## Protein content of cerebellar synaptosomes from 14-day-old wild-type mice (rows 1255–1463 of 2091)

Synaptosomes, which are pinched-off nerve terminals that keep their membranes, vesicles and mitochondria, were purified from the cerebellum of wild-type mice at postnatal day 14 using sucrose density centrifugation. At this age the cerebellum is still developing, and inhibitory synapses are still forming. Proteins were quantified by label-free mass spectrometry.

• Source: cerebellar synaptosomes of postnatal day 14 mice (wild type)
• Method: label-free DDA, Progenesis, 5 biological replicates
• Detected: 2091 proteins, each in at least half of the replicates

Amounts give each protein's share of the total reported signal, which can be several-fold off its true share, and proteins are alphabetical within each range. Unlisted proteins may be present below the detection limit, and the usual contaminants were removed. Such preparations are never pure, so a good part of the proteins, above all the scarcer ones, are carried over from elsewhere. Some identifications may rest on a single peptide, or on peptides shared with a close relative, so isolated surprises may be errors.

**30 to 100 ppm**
• Mitochondrial potassium channel ATP-binding subunit (Abcb8) [Q9CXJ4]  annotated in: mitochondrion
• ATP-binding cassette sub-family E member 1 (Abce1) [P61222]  annotated in: cytoplasm and mitochondrion
• Actin-binding LIM protein 3 (Ablim3) [Q69ZX8]  annotated in: cytoplasm
• Acyl-coenzyme A thioesterase 1 (Acot1) [O55137]  annotated in: cytoplasm and cytosol
• Low molecular weight phosphotyrosine protein phosphatase (Acp1) [Q9D358]  annotated in: cytoplasm
• Malonate--CoA ligase ACSF3, mitochondrial (Acsf3) [Q3URE1]  annotated in: mitochondrion
• Acylphosphatase-1 (Acyp1) [P56376]
• Adenylate cyclase type 1 (Adcy1) [O88444]  annotated in: membrane and cell membrane
• Arf-GAP with GTPase, ANK repeat and PH domain-containing protein 1 (Agap1) [Q8BXK8]  annotated in: cytoplasm
• Alkyldihydroxyacetonephosphate synthase, peroxisomal (Agps) [Q8C0I1]  annotated in: peroxisome
• Putative adenosylhomocysteinase 3 (Ahcyl2) [Q68FL4]  annotated in: cytoplasm and microsome
• A-kinase anchor protein 1, mitochondrial (Akap1) [O08715]  annotated in: mitochondrion and endoplasmic reticulum
• Albumin (Alb) [P07724]  annotated in: secreted
• Delta-1-pyrroline-5-carboxylate synthase (Aldh18a1) [Q9Z110]  annotated in: mitochondrion
• Mitochondrial 10-formyltetrahydrofolate dehydrogenase (Aldh1l2) [Q8K009]  annotated in: mitochondrion
• Annexin A5 (Anxa5) [P48036]
• AP-3 complex subunit mu-1 (Ap3m1) [Q9JKC8]  annotated in: Golgi and cytoplasmic vesicle membrane
• Rho GTPase-activating protein 35 (Arhgap35) [Q91YM2]  annotated in: cytoplasm and cytoskeleton
• Rho GTPase-activating protein 5 (Arhgap5) [P97393]  annotated in: cytoplasm and cell membrane
• cAMP-regulated phosphoprotein 19 (Arpp19) [P56212]  annotated in: cytoplasm
• Outer mitochondrial transmembrane helix translocase (Atad1) [Q9D5T0]  annotated in: mitochondrion and peroxisome
• Atlastin-1 (Atl1) [Q8BH66]  annotated in: endoplasmic reticulum and Golgi
• Atlastin-2 (Atl2) [Q6PA06]  annotated in: endoplasmic reticulum
• Endoplasmic reticulum transmembrane helix translocase (Atp13a1) [Q9EPE9]  annotated in: endoplasmic reticulum
• Ataxin-10 (Atxn10) [P28658]  annotated in: cytoplasm and perinuclear region
• Calmodulin-regulated spectrin-associated protein 3 (Camsap3) [Q80VC9]  annotated in: cytoplasm and cytoskeleton
• Adenylyl cyclase-associated protein 2 (Cap2) [Q9CYT6]  annotated in: cell membrane
• Cystathionine beta-synthase (Cbs) [Q91WT9]  annotated in: cytoplasm and nucleus
• Girdin (Ccdc88a) [Q5SNZ0]  annotated in: cell membrane and cytoplasm
• CD9 antigen (Cd9) [P40240]  annotated in: cell membrane and membrane
• MICOS complex subunit Mic25 (Chchd6) [Q91VN4]  annotated in: mitochondrion
• Secretogranin-1 (Chgb) [P16014]  annotated in: secreted
• Anamorsin (Ciapin1) [Q8WTY4]  annotated in: cytoplasm and nucleus
• CLIP-associating protein 1 (Clasp1) [Q80TV8]  annotated in: cytoplasm and cytoskeleton
• ATP-dependent Clp protease proteolytic subunit, mitochondrial (Clpp) [O88696]  annotated in: mitochondrion
• Citramalyl-CoA lyase, mitochondrial (Clybl) [Q8R4N0]  annotated in: mitochondrion
• Coatomer subunit beta (Copb1) [Q9JIF7]  annotated in: cytoplasm and Golgi
• Coronin-2B (Coro2b) [Q8BH44]  annotated in: cytoplasm and cytoskeleton
• Copine-9 (Cpne9) [Q1RLL3]
• Oxygen-dependent coproporphyrinogen-III oxidase, mitochondrial (Cpox) [P36552]  annotated in: mitochondrion
• Cold shock domain-containing protein E1 (Csde1) [Q91W50]  annotated in: cytoplasm and stress granule
• CTP synthase 1 (Ctps1) [P70698]  annotated in: cytoplasm and cytosol
• Small ribosomal subunit protein mS29 (Dap3) [Q9ER88]  annotated in: mitochondrion
• Protein DDI1 homolog 2 (Ddi2) [A2ADY9]  annotated in: cytoplasm and cytosol
• ATP-dependent RNA helicase DDX19A (Ddx19a) [Q61655]  annotated in: cytoplasm and nucleus
• Dihydrofolate reductase (Dhfr) [P00375]  annotated in: mitochondrion and cytoplasm
• Dehydrogenase/reductase SDR family member 1 (Dhrs1) [Q99L04]  annotated in: endoplasmic reticulum
• Disks large homolog 1 (Dlg1) [Q811D0]  annotated in: cell membrane and basolateral cell membrane
• Disks large homolog 4 (Dlg4) [Q62108]  annotated in: cell membrane and postsynaptic density
• Dedicator of cytokinesis protein 7 (Dock7) [Q8R1A4]  annotated in: cell projection and axon
• Dynein light chain 1, cytoplasmic (Dynll1) [P63168]  annotated in: cytoplasm and cytoskeleton
• Enhancer of mRNA-decapping protein 4 (Edc4) [Q3UJB9]  annotated in: cytoplasm and p-body
• Ephrin-B1 (Efnb1) [P52795]  annotated in: cell membrane and membrane raft
• Translation initiation factor eIF2B subunit alpha (Eif2b1) [Q99LC8]  annotated in: cytoplasm and cytosol
• Eukaryotic translation initiation factor 3 subunit A (Eif3a) [P23116]  annotated in: cytoplasm and cytoskeleton
• Eukaryotic translation initiation factor 3 subunit B (Eif3b) [Q8JZQ9]  annotated in: cytoplasm and stress granule
• Eukaryotic translation initiation factor 3 subunit L (Eif3l) [Q8QZY1]  annotated in: cytoplasm
• Eukaryotic translation initiation factor 4 gamma 2 (Eif4g2) [Q62448]
• Elongator complex protein 1 (Elp1) [Q7TT37]  annotated in: cytoplasm and nucleus
• ER membrane protein complex subunit 3 (Emc3) [Q99KI3]  annotated in: endoplasmic reticulum
• Emerin (Emd) [O08579]  annotated in: nucleus
• Glycerophosphocholine cholinephosphodiesterase ENPP6 (Enpp6) [Q8BGN3]  annotated in: cell membrane
• EPM2A-interacting protein 1 (Epm2aip1) [Q8VEH5]  annotated in: endoplasmic reticulum
• Persulfide dioxygenase ETHE1, mitochondrial (Ethe1) [Q9DCM0]  annotated in: cytoplasm and nucleus
• Exocyst complex component 4 (Exoc4) [O35382]  annotated in: midbody and midbody ring
• Acyl-CoA (8-3)-desaturase (Fads1) [Q920L1]  annotated in: endoplasmic reticulum and mitochondrion
• FAS-associated factor 2 (Faf2) [Q3TDN2]  annotated in: cytoplasm and lipid droplet
• Protein FAM177A1 (Fam177a1) [Q8BR63]
• Phenylalanine--tRNA ligase alpha subunit (Farsa) [Q8C0C7]  annotated in: cytoplasm
• Peptidyl-prolyl cis-trans isomerase FKBP2 (Fkbp2) [P45878]  annotated in: endoplasmic reticulum
• RNA-binding protein FUS (Fus) [P56959]  annotated in: nucleus
• Alpha-(1,6)-fucosyltransferase (Fut8) [Q9WTS2]  annotated in: Golgi
• RNA-binding protein FXR1 (Fxr1) [Q61584]  annotated in: cytoplasm and cytoplasmic ribonucleoprotein granule
• Gamma-aminobutyric acid type B receptor subunit 1 (Gabbr1) [Q9WV18]  annotated in: cell membrane and postsynaptic cell membrane
• Gamma-aminobutyric acid receptor subunit alpha-6 (Gabra6) [P16305]  annotated in: postsynaptic cell membrane and cell membrane
• PDZ domain-containing protein GIPC1 (Gipc1) [Q9Z0G0]  annotated in: cytoplasm and membrane
• Golgi-associated plant pathogenesis-related protein 1 (Glipr2) [Q9CYL5]  annotated in: Golgi
• Golgin subfamily A member 2 (Golga2) [Q921M4]  annotated in: Golgi and endoplasmic reticulum
• Glycerol-3-phosphate dehydrogenase [NAD(+)], cytoplasmic (Gpd1) [P13707]  annotated in: cytoplasm
• G-protein coupled receptor family C group 5 member B (Gprc5b) [Q923Z0]  annotated in: cell membrane and cytoplasmic vesicle membrane
• G protein-regulated inducer of neurite outgrowth 3 (Gprin3) [Q8BWS5]
• Protein C10 (Grcc10) [O35127]  annotated in: cytoplasm
• Metabotropic glutamate receptor 4 (Grm4) [Q68EF4]  annotated in: cell membrane
• Eukaryotic peptide chain release factor GTP-binding subunit ERF3A (Gspt1) [Q8R050]
• Glutathione reductase, mitochondrial (Gsr) [P47791]  annotated in: mitochondrion and cytoplasm
• Histone H4 (H4c1) [P62806]  annotated in: nucleus and chromosome
• Hemoglobin subunit alpha (Hba) [P01942]
• Heterogeneous nuclear ribonucleoprotein H (Hnrnph1) [O35737]  annotated in: nucleus and nucleoplasm
• GTPase HRas (Hras) [Q61411]  annotated in: cell membrane and Golgi
• Hydroxysteroid dehydrogenase-like protein 2 (Hsdl2) [Q2TPA8]  annotated in: peroxisome and mitochondrion
• Hypoxia up-regulated protein 1 (Hyou1) [Q9JKR6]  annotated in: endoplasmic reticulum
• Isopentenyl-diphosphate Delta-isomerase 1 (Idi1) [P58044]  annotated in: peroxisome
• 2-hydroxyacyl-CoA lyase 2 (Ilvbl) [Q8BU33]  annotated in: endoplasmic reticulum
• Importin-7 (Ipo7) [Q9EPL8]  annotated in: cytoplasm and nucleus
• Integral membrane protein 2B (Itm2b) [O89051]  annotated in: Golgi and cell membrane
• Lysine--tRNA ligase (Kars1) [Q99MN1]  annotated in: cytoplasm and cytosol
• Kelch repeat and BTB domain-containing protein 11 (Kbtbd11) [Q8BNW9]
• A-type voltage-gated potassium channel KCND2 (Kcnd2) [Q9Z0V2]  annotated in: cell membrane and cell projection
• Uncharacterized protein KIAA0513 (Kiaa0513) [Q8R0A7]
• Ragulator complex protein LAMTOR1 (Lamtor1) [Q9CQ22]  annotated in: lysosome and late endosome membrane
• Glutathione S-transferase LANCL1 (Lancl1) [O89112]  annotated in: cytoplasm and cell membrane
• LIM and calponin homology domains-containing protein 1 (Limch1) [Q3UH68]  annotated in: cytoplasm and cytoskeleton
• Protein lin-7 homolog A (Lin7a) [Q8JZS0]  annotated in: cell membrane and basolateral cell membrane
• Mitogen-activated protein kinase 7 (Mapk7) [Q9WVS8]  annotated in: cytoplasm and nucleus
• Mitochondrial antiviral-signaling protein (Mavs) [Q8VCF0]  annotated in: mitochondrion and peroxisome
• Methylcrotonoyl-CoA carboxylase subunit alpha, mitochondrial (Mccc1) [Q99MR8]  annotated in: mitochondrion
• NADP-dependent malic enzyme (Me1) [P06801]  annotated in: cytoplasm
• NADP-dependent malic enzyme, mitochondrial (Me3) [Q8BMF3]  annotated in: mitochondrion
• [F-actin]-monooxygenase MICAL3 (Mical3) [Q8CJ19]  annotated in: cytoplasm and cell cortex
• Mitochondrial pyruvate carrier 1 (Mpc1) [P63030]  annotated in: mitochondrion
• Small ribosomal subunit protein mS27 (Mrps27) [Q8BK72]  annotated in: cytoplasm and mitochondrion
• Mitochondrial fission process protein 1 (Mtfp1) [Q9CRB8]  annotated in: mitochondrion
• Nicotinamide phosphoribosyltransferase (Nampt) [Q99KQ4]  annotated in: nucleus and cytoplasm
• Neuron navigator 1 (Nav1) [Q8CH77]  annotated in: cytoplasm and cytoskeleton
• Neurochondrin (Ncdn) [Q9Z0E0]  annotated in: cytoplasm and cytosol
• Neutral cholesterol ester hydrolase 1 (Nceh1) [Q8BLF1]  annotated in: cell membrane and microsome
• Nicastrin (Ncstn) [P57716]  annotated in: membrane and cytoplasmic vesicle membrane
• E3 ubiquitin-protein ligase NEDD4-like (Nedd4l) [Q8CFI0]  annotated in: cytoplasm and Golgi
• Neurofibromin (Nf1) [Q04690]  annotated in: nucleus and nucleolus
• Cysteine desulfurase (Nfs1) [Q9Z1J3]  annotated in: mitochondrion
• Nardilysin (Nrdc) [Q8BHG1]  annotated in: mitochondrion and cell projection
• NudC domain-containing protein 2 (Nudcd2) [Q9CQ48]  annotated in: chromosome and centromere
• MLV-related proviral Env polyprotein (P10404)  annotated in: virion membrane and cell membrane
• Platelet-activating factor acetylhydrolase IB subunit alpha1 (Pafah1b3) [Q61205]  annotated in: cytoplasm
• 3',5'-cyclic-AMP phosphodiesterase 4D (Pde4d) [Q01063]  annotated in: cytoplasm and membrane
• Prefoldin subunit 6 (Pfdn6) [Q03958]
• Glucose 1,6-bisphosphate synthase (Pgm2l1) [Q8CAA7]  annotated in: cytoplasm and cytosol
• Phosphoacetylglucosamine mutase (Pgm3) [Q9CYR6]
• Inactive phospholipase C-like protein 1 (Plcl1) [Q3USB7]  annotated in: cytoplasm
• Inorganic pyrophosphatase 2, mitochondrial (Ppa2) [Q91VM9]  annotated in: mitochondrion
• Protein phosphatase methylesterase 1 (Ppme1) [Q8BVQ5]
• Serine/threonine-protein phosphatase 5 (Ppp5c) [Q60676]  annotated in: nucleus and cytoplasm
• Ribose-phosphate pyrophosphokinase 1 (Prps1) [Q9D7G0]
• Proline-rich transmembrane protein 1 (Prrt1) [O35449]  annotated in: cell membrane and synapse
• Proteasome subunit beta type-7 (Psmb7) [P70195]  annotated in: cytoplasm and nucleus
• Prostaglandin reductase-3 (Ptgr3) [Q8BGC4]  annotated in: peroxisome
• Tyrosine-protein phosphatase non-receptor type 23 (Ptpn23) [Q6PB44]  annotated in: nucleus and cytoplasm
• Tyrosine-protein phosphatase non-receptor type 9 (Ptpn9) [O35239]  annotated in: cytoplasm
• Receptor-type tyrosine-protein phosphatase S (Ptprs) [B0V2N1]  annotated in: cell membrane and cell projection
• Poly(U)-binding-splicing factor PUF60 (Puf60) [Q3UEB3]  annotated in: nucleus
• Uncharacterized protein C1orf198 homolog (Q8C3W1)  annotated in: cytoplasm
• KH domain-containing RNA-binding protein QKI (Qki) [Q9QYS9]  annotated in: cytoplasm and nucleus
• Ras-related protein Rab-5B (Rab5b) [P61021]  annotated in: cell membrane and early endosome membrane
• Rap1 GTPase-activating protein 1 (Rap1gap) [A2ALS5]  annotated in: Golgi
• Arginine--tRNA ligase, cytoplasmic (Rars1) [Q9D0I9]  annotated in: cytoplasm and cytosol
• Ras GTPase-activating protein 3 (Rasa3) [Q60790]
• Retinol dehydrogenase 11 (Rdh11) [Q9QYF1]  annotated in: endoplasmic reticulum
• Mitochondrial Rho GTPase 2 (Rhot2) [Q8JZN7]  annotated in: mitochondrion
• RNA-binding protein Ro60 (RO60) [O08848]  annotated in: cytoplasm
• Large ribosomal subunit protein eL24 (Rpl24) [Q8BP67]  annotated in: cytoplasm
• Large ribosomal subunit protein eL28 (Rpl28) [P41105]  annotated in: cytoplasm
• Large ribosomal subunit protein eL29 (Rpl29) [P47915]  annotated in: cytoplasm
• Large ribosomal subunit protein eL32 (Rpl32) [P62911]  annotated in: cytoplasm
• Small ribosomal subunit protein eS12 (Rps12) [P63323]  annotated in: nucleus and nucleolus
• Small ribosomal subunit protein uS10 (Rps20) [P60867]  annotated in: cytoplasm
• Small ribosomal subunit protein uS4 (Rps9) [Q6ZWN5]  annotated in: cytoplasm and nucleus
• Reticulon-3 (Rtn3) [Q9ES97]  annotated in: endoplasmic reticulum and Golgi
• Small COPII coat GTPase SAR1B (Sar1b) [Q9CQC9]  annotated in: endoplasmic reticulum and Golgi
• Serine--tRNA ligase, mitochondrial (Sars2) [Q9JJL8]  annotated in: mitochondrion
• Myotubularin-related protein 5 (Sbf1) [Q6ZPE2]  annotated in: cytoplasm and perinuclear region
• Saccharopine dehydrogenase-like oxidoreductase (Sccpdh) [Q8R127]
• Sec1 family domain-containing protein 1 (Scfd1) [Q8BRF7]  annotated in: cytoplasm and endoplasmic reticulum
• Sterol carrier protein 2 (Scp2) [P32020]  annotated in: cytoplasm and peroxisome
• Translocation protein SEC62 (Sec62) [Q8BU14]  annotated in: endoplasmic reticulum
• Seizure protein 6 (Sez6) [Q7TSK2]  annotated in: cell membrane and cell projection
• Mitochondrial carnitine/acylcarnitine carrier protein (Slc25a20) [Q9Z2Z6]  annotated in: mitochondrion
• Solute carrier family 2, facilitated glucose transporter member 3 (Slc2a3) [P32037]  annotated in: cell membrane and perikaryon
• Proton-coupled zinc antiporter SLC30A9, mitochondrial (Slc30a9) [Q5IRJ6]  annotated in: mitochondrion and nucleus
• Sodium- and chloride-dependent glycine transporter 1 (Slc6a9) [P28571]  annotated in: cell membrane
• Sphingomyelin phosphodiesterase 3 (Smpd3) [Q9JJY3]  annotated in: Golgi and cell membrane
• Sorting nexin-1 (Snx1) [Q9WV80]  annotated in: endosome membrane and Golgi
• Sorting nexin-12 (Snx12) [O70493]  annotated in: membrane
• Sorting nexin-3 (Snx3) [O70492]  annotated in: early endosome and cytoplasmic vesicle
• Sorting nexin-6 (Snx6) [Q6P8X1]  annotated in: early endosome membrane and cytoplasmic vesicle
• SLIT-ROBO Rho GTPase-activating protein 3 (Srgap3) [Q812A2]
• Signal recognition particle receptor subunit beta (Srprb) [P47758]  annotated in: endoplasmic reticulum
• Translocon-associated protein subunit delta (Ssr4) [Q62186]  annotated in: endoplasmic reticulum
• Serine/threonine-protein kinase 24 (Stk24) [Q99KH8]  annotated in: cytoplasm and nucleus
• Syntaxin-binding protein 5 (Stxbp5) [Q8K400]  annotated in: cytoplasm and cell membrane
• Synaptotagmin-1 (Syt1) [P46096]  annotated in: cytoplasmic vesicle and secretory vesicle membrane
• Tubulin-specific chaperone D (Tbcd) [Q8BYA0]  annotated in: cell junction and tight junction
• Very-long-chain enoyl-CoA reductase (Tecr) [Q9CY27]  annotated in: endoplasmic reticulum
• Serotransferrin (Tf) [Q921I1]  annotated in: secreted
• Mitochondrial import inner membrane translocase subunit TIM44 (Timm44) [O35857]  annotated in: mitochondrion
• TIP41-like protein (Tiprl) [Q8BH58]  annotated in: cytoplasm
• Tight junction protein 1 (Tjp1) [P39447]  annotated in: cell membrane and cell junction
• Transmembrane 9 superfamily member 4 (Tm9sf4) [Q8BH24]  annotated in: membrane and Golgi
• Transmembrane emp24 domain-containing protein 4 (Tmed4) [Q8R1V4]  annotated in: endoplasmic reticulum
• Transmembrane emp24 domain-containing protein 9 (Tmed9) [Q99KF1]  annotated in: endoplasmic reticulum and Golgi
• Transmembrane protein 43 (Tmem43) [Q9DBS1]  annotated in: endoplasmic reticulum and nucleus
• Thymosin beta-10 (Tmsb10) [Q6ZWY8]  annotated in: cytoplasm and cytoskeleton
• Thioredoxin-related transmembrane protein 1 (Tmx1) [Q8VBT0]  annotated in: endoplasmic reticulum and mitochondrion
• Tenascin (Tnc) [Q80YX1]  annotated in: secreted and extracellular space
• Traf2 and NCK-interacting protein kinase (Tnik) [P83510]  annotated in: nucleus and cytoplasm
• Tumor protein p63-regulated gene 1-like protein (Tprg1l) [Q9DBS2]  annotated in: cytoplasmic vesicle and secretory vesicle
• Tripartite motif-containing protein 3 (Trim3) [Q9R1R2]  annotated in: cytoplasm and early endosome
• Tumor protein p53-inducible protein 11 (Trp53i11) [Q4QQM4]  annotated in: membrane
• Elongation factor Ts, mitochondrial (Tsfm) [Q9CZR8]  annotated in: mitochondrion
• Tumor susceptibility gene 101 protein (Tsg101) [Q61187]  annotated in: cytoplasm and early endosome membrane
• 2-hydroxyacylsphingosine 1-beta-galactosyltransferase (Ugt8) [Q64676]  annotated in: membrane and endoplasmic reticulum
• General vesicular transport factor p115 (Uso1) [Q9Z1Z0]  annotated in: cytoplasm and cytosol
• Deubiquitinating protein VCPIP1 (Vcpip1) [Q8CDG3]  annotated in: nucleus and cytoplasm
• Vacuolar protein sorting-associated protein 37B (Vps37b) [Q8R0J7]  annotated in: late endosome membrane
• Vacuolar protein sorting-associated protein 4A (Vps4a) [Q8VEJ9]  annotated in: late endosome membrane and midbody
• Vacuolar protein sorting-associated protein 52 homolog (Vps52) [Q8C754]  annotated in: Golgi and endosome membrane
• WD repeat-containing protein 37 (Wdr37) [Q8CBE3]  annotated in: cytoplasm and nucleus
• WD repeat-containing protein 48 (Wdr48) [Q8BH57]  annotated in: nucleus and cytoplasm
• Xaa-Pro aminopeptidase 1 (Xpnpep1) [Q6P1B1]  annotated in: cytoplasm and cytosol
• Y-box-binding protein 1 (Ybx1) [P62960]  annotated in: cytoplasm and nucleus